Farsb Phenylalanyl-tRNA synthetase beta chain in Cricetulus griseus [G3IBQ9]

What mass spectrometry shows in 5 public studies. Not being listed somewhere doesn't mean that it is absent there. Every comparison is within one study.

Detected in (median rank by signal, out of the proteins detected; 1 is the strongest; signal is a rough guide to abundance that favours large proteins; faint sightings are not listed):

- CHO-K1GS cells: rank 520 of 4700 (1 study)
- CHO-K1 cells: rank 510 of 3700 (4 studies, 420 to 770)
- CHO cells: rank 610 of 1100 (1 study)